# Oryctolagus cuniculus ACADM Medium-chain specific acyl-CoA dehydrogenase, mitochondrial

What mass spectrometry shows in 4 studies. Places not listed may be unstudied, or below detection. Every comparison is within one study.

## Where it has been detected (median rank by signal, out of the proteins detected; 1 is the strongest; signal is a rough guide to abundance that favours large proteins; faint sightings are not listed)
heart left ventricle [#230 of 4300 (1 study)]
liver (Oryctolagus cuniculus with Rabbit haemorrhagic disease virus) [#130 of 1200 (1 study)]
liver [#130 of 800 (3 studies, 120 to 210)]